Title: SCP domain-containing protein (PI16), Cavia porcellus

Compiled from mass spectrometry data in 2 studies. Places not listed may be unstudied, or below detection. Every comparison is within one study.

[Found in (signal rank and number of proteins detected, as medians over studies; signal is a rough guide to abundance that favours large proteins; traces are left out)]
* sclera — #1100 of 6100 (1 study)
* choroid — #1400 of 6700 (1 study)

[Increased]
* left ventricle free wall of guinea pig hearts | aortic constriction plus isoproterenol heart failure vs sham control | 1.3-fold (n=4)